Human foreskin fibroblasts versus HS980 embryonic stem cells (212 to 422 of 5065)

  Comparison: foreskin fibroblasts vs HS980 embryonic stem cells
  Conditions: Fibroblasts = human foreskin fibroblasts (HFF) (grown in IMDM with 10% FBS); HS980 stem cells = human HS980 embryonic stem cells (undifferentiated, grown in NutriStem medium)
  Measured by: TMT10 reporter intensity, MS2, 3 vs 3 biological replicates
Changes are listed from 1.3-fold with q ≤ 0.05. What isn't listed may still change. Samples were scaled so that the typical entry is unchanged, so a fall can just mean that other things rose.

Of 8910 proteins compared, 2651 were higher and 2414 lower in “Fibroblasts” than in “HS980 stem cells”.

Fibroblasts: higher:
  SCARB2 (Lysosome membrane protein 2)	5.3×, 3/3 agree, q=2e-10
  IL6ST (Interleukin-6 receptor subunit beta)	5.3×, 3/3 agree, q=3e-08
  ADIRF (Adipogenesis regulatory factor)	5.3×, 3/3 agree, q=8e-10
  RNASE4 (Ribonuclease 4)	5.3×, 3/3 agree, q=1e-06
  MAP1A (Microtubule-associated protein 1A)	5.3×, 3/3 agree, q=1e-10
  DDR2 (Discoidin domain-containing receptor 2)	5.2×, 3/3 agree, q=5e-10
  MYLK (Myosin light chain kinase, smooth muscle)	5.2×, 3/3 agree, q=2e-10
  RHOC (Rho-related GTP-binding protein RhoC)	5.2×, 3/3 agree, q=1e-10
  EMP3 (Epithelial membrane protein 3)	5.2×, 3/3 agree, q=3e-10
  CCDC71L (Coiled-coil domain-containing protein 71L)	5.2×, 3/3 agree, q=2e-10
  SEPTIN5 (Septin-5)	5.2×, 3/3 agree, q=2e-07
  COL3A1 (Collagen alpha-1(III) chain)	5.1×, 3/3 agree, q=2e-10
  SNX11 (Sorting nexin-11)	5.1×, 3/3 agree, q=3e-07
  ZEB1 (Zinc finger E-box-binding homeobox 1)	5.1×, 3/3 agree, q=2e-08
  TFPI2 (Tissue factor pathway inhibitor 2)	5.1×, 3/3 agree, q=1e-10
  PRKCA (Protein kinase C alpha type)	5.1×, 3/3 agree, q=1e-10
  KLKB1 (Plasma kallikrein)	5.1×, 3/3 agree, q=2e-08
  MMP3 (Stromelysin-1)	5.1×, 3/3 agree, q=3e-09
  ADAMTS1 (A disintegrin and metalloproteinase with thrombospondin motifs 1)	5.1×, 3/3 agree, q=3e-10
  RIMS2 (Regulating synaptic membrane exocytosis 2)	5.1×, 3/3 agree, q=8e-08
  ANXA4 (Annexin A4)	5.1×, 3/3 agree, q=2e-10
  CCN1 (CCN family member 1)	5×, 3/3 agree, q=1e-10
  DENND2C (DENN domain-containing protein 2C)	5×, 3/3 agree, q=1e-08
  EMILIN1 (EMILIN-1)	5×, 3/3 agree, q=3e-10
  NQO1 (NAD(P)H dehydrogenase [quinone] 1)	5×, 3/3 agree, q=1e-10
  DPYD (Dihydropyrimidine dehydrogenase [NADP(+)])	5×, 3/3 agree, q=1e-08
  SZT2 (KICSTOR complex protein SZT2)	4.9×, 3/3 agree, q=7e-07
  ANGPTL3 (Angiopoietin-related protein 3)	4.9×, 3/3 agree, q=4e-07
  SETD7 (Histone-lysine N-methyltransferase SETD7)	4.9×, 3/3 agree, q=4e-10
  RGMB (Repulsive guidance molecule B)	4.9×, 3/3 agree, q=5e-08
  NCEH1 (Neutral cholesterol ester hydrolase 1)	4.9×, 3/3 agree, q=2e-10
  LRRC15 (Leucine-rich repeat-containing protein 15)	4.9×, 3/3 agree, q=1e-10
  MYOF (Myoferlin)	4.9×, 3/3 agree, q=1e-09
  NEK7 (Serine/threonine-protein kinase Nek7)	4.8×, 3/3 agree, q=1e-10
  HSPB7 (Heat shock protein beta-7)	4.8×, 3/3 agree, q=8e-10
  GSN (Gelsolin)	4.8×, 3/3 agree, q=2e-09
  ECM1 (Extracellular matrix protein 1)	4.8×, 3/3 agree, q=1e-09
  THBS3 (Thrombospondin-3)	4.8×, 3/3 agree, q=5e-09
  MRC2 (C-type mannose receptor 2)	4.8×, 3/3 agree, q=1e-10
  TRHDE (Thyrotropin-releasing hormone-degrading ectoenzyme)	4.8×, 3/3 agree, q=3e-08
  CD99L2 (CD99 antigen-like protein 2)	4.7×, 3/3 agree, q=6e-09
  CRIM1 (Cysteine-rich motor neuron 1 protein)	4.7×, 3/3 agree, q=1e-10
  ANXA1 (Annexin A1)	4.7×, 3/3 agree, q=5e-10
  FAS (Tumor necrosis factor receptor superfamily member 6)	4.7×, 3/3 agree, q=3e-10
  UBL3 (Ubiquitin-like protein 3)	4.7×, 3/3 agree, q=1e-08
  CLEC3B (Tetranectin)	4.7×, 3/3 agree, q=1e-10
  PTGR1 (Prostaglandin reductase 1)	4.7×, 3/3 agree, q=2e-10
  COL6A2 (Collagen alpha-2(VI) chain)	4.7×, 3/3 agree, q=5e-10
  CAVIN3 (Caveolae-associated protein 3)	4.6×, 3/3 agree, q=1e-10
  MBNL1 (Muscleblind-like protein 1)	4.6×, 3/3 agree, q=1e-10
  NEXN (Nexilin)	4.6×, 3/3 agree, q=1e-09
  AHNAK2 (Protein AHNAK2)	4.6×, 3/3 agree, q=1e-10
  COMT (Catechol O-methyltransferase)	4.6×, 3/3 agree, q=1e-10
  LTBP2 (Latent-transforming growth factor beta-binding protein 2)	4.6×, 3/3 agree, q=2e-09
  NIBAN2 (Protein Niban 2)	4.6×, 3/3 agree, q=1e-10
  CFL2 (Cofilin-2)	4.6×, 3/3 agree, q=2e-09
  TGFBR2 (TGF-beta receptor type-2)	4.5×, 3/3 agree, q=2e-09
  ITGA2 (Integrin alpha-2)	4.5×, 3/3 agree, q=2e-10
  SRGAP3 (SLIT-ROBO Rho GTPase-activating protein 3)	4.5×, 3/3 agree, q=0.0005
  CDKN1A (Cyclin-dependent kinase inhibitor 1)	4.5×, 3/3 agree, q=1e-09
  PTGS1 (Prostaglandin G/H synthase 1)	4.5×, 3/3 agree, q=8e-10
  SP100 (Nuclear autoantigen Sp-100)	4.5×, 3/3 agree, q=6e-09
  AHNAK (Neuroblast differentiation-associated protein AHNAK)	4.5×, 3/3 agree, q=4e-10
  FBLN2 (Fibulin-2)	4.5×, 3/3 agree, q=1e-10
  SMTN (Smoothelin)	4.5×, 3/3 agree, q=1e-10
  TMEM119 (Transmembrane protein 119)	4.5×, 3/3 agree, q=1e-06
  COL6A1 (Collagen alpha-1(VI) chain)	4.5×, 3/3 agree, q=1e-10
  TMEM263 (Transmembrane protein 263)	4.5×, 3/3 agree, q=7e-10
  FBN1 (Fibrillin-1)	4.5×, 3/3 agree, q=1e-10
  SFXN3 (Sideroflexin-3)	4.5×, 3/3 agree, q=1e-10
  CAVIN2 (Caveolae-associated protein 2)	4.4×, 3/3 agree, q=0.005
  RGN (Regucalcin)	4.4×, 3/3 agree, q=2e-08
  PLEC (Plectin)	4.4×, 3/3 agree, q=1e-10
  AK5 (Adenylate kinase isoenzyme 5)	4.4×, 3/3 agree, q=1e-09
  ATG4C (Cysteine protease ATG4C)	4.4×, 3/3 agree, q=1e-08
  ANXA2/ANXA2P2 (Annexin A2)	4.4×, 3/3 agree, q=1e-10
  RND3 (Rho-related GTP-binding protein RhoE)	4.4×, 3/3 agree, q=6e-09
  CCDC92 (Coiled-coil domain-containing protein 92)	4.4×, 3/3 agree, q=4e-09
  PPIC (Peptidyl-prolyl cis-trans isomerase C)	4.4×, 3/3 agree, q=1e-09
  CKAP4 (Cytoskeleton-associated protein 4)	4.4×, 3/3 agree, q=2e-10
  CDC42EP3 (Cdc42 effector protein 3)	4.3×, 3/3 agree, q=3e-09
  DKK1 (Dickkopf-related protein 1)	4.3×, 3/3 agree, q=7e-05
  CAMK2D (Calcium/calmodulin-dependent protein kinase type II subunit delta)	4.3×, 3/3 agree, q=2e-10
  CD59 (CD59 glycoprotein)	4.3×, 3/3 agree, q=2e-06
  PPP1R18 (Phostensin)	4.3×, 3/3 agree, q=2e-10
  EGFR (Epidermal growth factor receptor)	4.3×, 3/3 agree, q=2e-10
  CAPN2 (Calpain-2 catalytic subunit)	4.3×, 3/3 agree, q=1e-09
  DOCK10 (Dedicator of cytokinesis protein 10)	4.3×, 3/3 agree, q=3e-10
  COL5A1 (Collagen alpha-1(V) chain)	4.3×, 3/3 agree, q=2e-10
  F3 (Tissue factor)	4.3×, 3/3 agree, q=3e-08
  GNG12 (Guanine nucleotide-binding protein G(I)/G(S)/G(O) subunit gamma-12)	4.3×, 3/3 agree, q=4e-10
  ALPK2 (Alpha-protein kinase 2)	4.3×, 3/3 agree, q=7e-08
  SYNPO2 (Synaptopodin-2)	4.3×, 3/3 agree, q=2e-09
  CD99 (CD99 antigen)	4.2×, 3/3 agree, q=4e-09
  MMP2 (72 kDa type IV collagenase)	4.2×, 3/3 agree, q=2e-10
  CD63 (CD63 antigen)	4.2×, 3/3 agree, q=2e-10
  FOSB (Protein FosB)	4.2×, 3/3 agree, q=2e-07
  MYPN (Myopalladin)	4.2×, 3/3 agree, q=2e-07
  CSRP1 (Cysteine and glycine-rich protein 1)	4.2×, 3/3 agree, q=2e-10
  RALGAPA1 (Ral GTPase-activating protein subunit alpha-1)	4.2×, 3/3 agree, q=2e-10
  TNS1 (Tensin-1)	4.2×, 3/3 agree, q=4e-10
  GALNT5 (Polypeptide N-acetylgalactosaminyltransferase 5)	4.2×, 3/3 agree, q=8e-09
  ETHE1 (Persulfide dioxygenase ETHE1, mitochondrial)	4.2×, 3/3 agree, q=2e-10
  CPTP (Ceramide-1-phosphate transfer protein)	4.1×, 3/3 agree, q=6e-06
  TPM2 (Beta tropomyosin isoform)	4.1×, 3/3 agree, q=2e-10

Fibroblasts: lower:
  EPCAM (Epithelial cell adhesion molecule)	2.9×, 3/3 agree, q=8e-10
  KIF5C (Kinesin heavy chain isoform 5C)	2.9×, 3/3 agree, q=4e-09
  SPIN4 (Spindlin-4)	2.9×, 3/3 agree, q=4e-08
  AIF1L (Allograft inflammatory factor 1-like)	2.9×, 3/3 agree, q=6e-09
  SINHCAF (SIN3-HDAC complex-associated factor)	2.9×, 3/3 agree, q=2e-09
  TOP2A (DNA topoisomerase 2-alpha)	2.9×, 3/3 agree, q=1e-09
  ZNF483 (Zinc finger protein 483)	2.9×, 3/3 agree, q=8e-08
  GYG2 (Glycogenin-2)	2.9×, 3/3 agree, q=2e-09
  DHCR7 (7-dehydrocholesterol reductase)	2.9×, 3/3 agree, q=2e-08
  MPLKIP (M-phase-specific PLK1-interacting protein)	2.9×, 2/2 agree, q=0.0002
  SC5D (Lathosterol oxidase)	2.9×, 3/3 agree, q=3e-08
  CHEK2 (Serine/threonine-protein kinase Chk2)	2.9×, 3/3 agree, q=4e-09
  GSPT2 (Eukaryotic peptide chain release factor GTP-binding subunit ERF3B)	2.9×, 3/3 agree, q=3e-09
  LRRN1 (Leucine-rich repeat neuronal protein 1)	2.9×, 3/3 agree, q=2e-09
  ARID3B (AT-rich interactive domain-containing protein 3B)	2.9×, 3/3 agree, q=9e-10
  ADGRV1 (Adhesion G-protein coupled receptor V1)	2.8×, 2/2 agree, q=0.002
  SUV39H1 (Histone-lysine N-methyltransferase SUV39H1)	2.8×, 3/3 agree, q=1e-07
  FDFT1 (Squalene synthase)	2.8×, 3/3 agree, q=1e-09
  IGF2BP1 (Insulin-like growth factor 2 mRNA-binding protein 1)	2.8×, 3/3 agree, q=5e-09
  PCDH1 (Protocadherin-1)	2.8×, 3/3 agree, q=2e-09
  HMGN5 (High mobility group nucleosome-binding domain-containing protein 5)	2.8×, 3/3 agree, q=5e-08
  ZNF423 (Zinc finger protein 423)	2.8×, 3/3 agree, q=4e-09
  GPRC5C (G-protein coupled receptor family C group 5 member C)	2.8×, 3/3 agree, q=1e-08
  SLC25A29 (Mitochondrial basic amino acids transporter)	2.8×, 3/3 agree, q=3e-08
  PCSK9 (Proprotein convertase subtilisin/kexin type 9)	2.8×, 3/3 agree, q=5e-07
  HELB (DNA helicase B)	2.8×, 3/3 agree, q=7e-07
  L1RE1 (LINE-1 retrotransposable element ORF1 protein)	2.8×, 3/3 agree, q=2e-09
  RBP1 (Retinol-binding protein 1)	2.8×, 3/3 agree, q=4e-09
  RCOR2 (REST corepressor 2)	2.8×, 3/3 agree, q=1e-08
  SIX5 (Homeobox protein SIX5)	2.8×, 3/3 agree, q=0.005
  RIF1 (Telomere-associated protein RIF1)	2.8×, 3/3 agree, q=4e-09
  A1BG (Alpha-1B-glycoprotein)	2.7×, 3/3 agree, q=2e-08
  TACC3 (Transforming acidic coiled-coil-containing protein 3)	2.7×, 3/3 agree, q=1e-09
  CRIPTO/CRIPTO3 (Protein Cripto)	2.7×, 3/3 agree, q=9e-06
  PPRC1 (Peroxisome proliferator-activated receptor gamma coactivator-related protein 1)	2.7×, 2/2 agree, q=2e-05
  FXYD7 (FXYD domain-containing ion transport regulator 7)	2.7×, 3/3 agree, q=6e-07
  SYT1 (Synaptotagmin-1)	2.7×, 3/3 agree, q=1e-08
  CENPH (Centromere protein H)	2.7×, 3/3 agree, q=2e-09
  ZMAT4 (Zinc finger matrin-type protein 4)	2.7×, 3/3 agree, q=1e-05
  CHEK1 (Serine/threonine-protein kinase Chk1)	2.7×, 3/3 agree, q=4e-09
  C4orf50 (Uncharacterized protein C4orf50)	2.7×, 3/3 agree, q=2e-07
  TTC9 (Tetratricopeptide repeat protein 9A)	2.7×, 3/3 agree, q=0.002
  NGFR (Tumor necrosis factor receptor superfamily member 16)	2.7×, 3/3 agree, q=9e-06
  SYT6 (Synaptotagmin-6)	2.7×, 3/3 agree, q=6e-09
  KPNA2 (Importin subunit alpha-1)	2.7×, 3/3 agree, q=1e-09
  ZNF93 (Zinc finger protein 93)	2.7×, 3/3 agree, q=2e-09
  GMNN (Geminin)	2.7×, 3/3 agree, q=2e-07
  DBF4 (Protein DBF4 homolog A)	2.7×, 3/3 agree, q=5e-07
  VAT1L (Synaptic vesicle membrane protein VAT-1 homolog-like)	2.7×, 3/3 agree, q=6e-09
  PARP1 (Poly [ADP-ribose] polymerase 1)	2.7×, 3/3 agree, q=2e-08
  CXADR (Coxsackievirus and adenovirus receptor)	2.7×, 3/3 agree, q=4e-09
  CDKN2AIPNL (CDKN2AIP N-terminal-like protein)	2.7×, 3/3 agree, q=2e-08
  ARHGAP4 (Rho GTPase-activating protein 4)	2.7×, 3/3 agree, q=4e-08
  ATP1A3 (Sodium/potassium-transporting ATPase subunit alpha-3)	2.7×, 3/3 agree, q=9e-08
  PARD6B (Partitioning defective 6 homolog beta)	2.7×, 3/3 agree, q=6e-09
  OCLN (Occludin)	2.7×, 3/3 agree, q=5e-09
  NUFIP1 (FMR1-interacting protein NUFIP1)	2.7×, 3/3 agree, q=2e-08
  DNMT3A (DNA (cytosine-5)-methyltransferase 3A)	2.7×, 3/3 agree, q=1e-09
  C2CD4C (C2 calcium-dependent domain-containing protein 4C)	2.7×, 3/3 agree, q=9e-07
  B3GNT7 (UDP-GlcNAc:betaGal beta-1,3-N-acetylglucosaminyltransferase 7)	2.6×, 3/3 agree, q=4e-07
  ICAM3 (Intercellular adhesion molecule 3)	2.6×, 3/3 agree, q=2e-07
  PLK1 (Serine/threonine-protein kinase PLK1)	2.6×, 3/3 agree, q=2e-09
  FAM83F (Protein FAM83F)	2.6×, 3/3 agree, q=8e-08
  SALL2 (Sal-like protein 2)	2.6×, 3/3 agree, q=1e-07
  FOXO1 (Forkhead box protein O1)	2.6×, 3/3 agree, q=9e-09
  TXLNG (Gamma-taxilin)	2.6×, 3/3 agree, q=3e-09
  MSH6 (DNA mismatch repair protein Msh6)	2.6×, 3/3 agree, q=2e-09
  ZNF268 (Zinc finger protein 268)	2.6×, 3/3 agree, q=0.0008
  BUB1B (Mitotic checkpoint serine/threonine-protein kinase BUB1 beta)	2.6×, 3/3 agree, q=2e-09
  IDH1 (Isocitrate dehydrogenase [NADP] cytoplasmic)	2.6×, 3/3 agree, q=2e-09
  PTPRZ1 (Receptor-type tyrosine-protein phosphatase zeta)	2.6×, 3/3 agree, q=2e-08
  SLC27A2 (Long-chain fatty acid transport protein 2)	2.6×, 3/3 agree, q=2e-05
  SLC6A8 (Sodium- and chloride-dependent creatine transporter 1)	2.6×, 3/3 agree, q=8e-08
  ROR1 (Inactive tyrosine-protein kinase transmembrane receptor ROR1)	2.6×, 3/3 agree, q=2e-09
  SPP1 (Osteopontin)	2.6×, 3/3 agree, q=6e-08
  SKA3 (Spindle and kinetochore-associated protein 3)	2.6×, 3/3 agree, q=6e-09
  ACBD7 (Acyl-CoA-binding domain-containing protein 7)	2.6×, 3/3 agree, q=3e-09
  RCC2 (Protein RCC2)	2.6×, 3/3 agree, q=7e-09
  HERC5 (E3 ISG15--protein ligase HERC5)	2.6×, 3/3 agree, q=2e-09
  CYP51A1 (Lanosterol 14-alpha demethylase)	2.6×, 3/3 agree, q=2e-09
  KAT7 (Histone acetyltransferase KAT7)	2.6×, 3/3 agree, q=3e-08
  PALD1 (Paladin)	2.6×, 3/3 agree, q=3e-08
  DHCR24 (Delta(24)-sterol reductase)	2.6×, 3/3 agree, q=4e-09
  ZNF146 (Zinc finger protein OZF)	2.6×, 3/3 agree, q=7e-08
  GNAO1 (Guanine nucleotide-binding protein G(o) subunit alpha)	2.6×, 3/3 agree, q=7e-08
  PRKCQ (Protein kinase C theta type)	2.5×, 3/3 agree, q=2e-06
  SAP30 (Histone deacetylase complex subunit SAP30)	2.5×, 3/3 agree, q=1e-08
  RBMXL1 (RNA binding motif protein, X-linked-like-1)	2.5×, 3/3 agree, q=3e-08
  SCLT1 (Sodium channel and clathrin linker 1)	2.5×, 3/3 agree, q=9e-08
  CCNB1 (G2/mitotic-specific cyclin-B1)	2.5×, 3/3 agree, q=6e-09
  GFPT2 (Glutamine--fructose-6-phosphate aminotransferase [isomerizing] 2)	2.5×, 3/3 agree, q=6e-09
  ZNF302 (Zinc finger protein 302)	2.5×, 3/3 agree, q=0.0003
  CYP2S1 (Cytochrome P450 2S1)	2.5×, 3/3 agree, q=2e-09
  SIRT1 (NAD-dependent protein deacetylase sirtuin-1)	2.5×, 3/3 agree, q=2e-09
  DCLK1 (Serine/threonine-protein kinase DCLK1)	2.5×, 3/3 agree, q=2e-08
  GABRA3 (Gamma-aminobutyric acid receptor subunit alpha-3)	2.5×, 3/3 agree, q=6e-07
  OTX2 (Homeobox protein OTX2)	2.5×, 3/3 agree, q=1e-05
  GRPEL2 (GrpE protein homolog 2, mitochondrial)	2.5×, 3/3 agree, q=8e-09
  SNCG (Gamma-synuclein)	2.5×, 3/3 agree, q=6e-09
  UPF3B (Regulator of nonsense transcripts 3B)	2.5×, 3/3 agree, q=4e-08
  LAD1 (Ladinin-1)	2.5×, 3/3 agree, q=2e-09
  STK26 (Serine/threonine-protein kinase 26)	2.5×, 3/3 agree, q=6e-09
  OLFM2 (Noelin-2)	2.5×, 3/3 agree, q=3e-06
  MBTD1 (MBT domain-containing protein 1)	2.5×, 3/3 agree, q=5e-08
  LEFTY2 (Left-right determination factor 2)	2.5×, 3/3 agree, q=2e-09
  PRR36 (Proline-rich protein 36)	2.5×, 3/3 agree, q=2e-07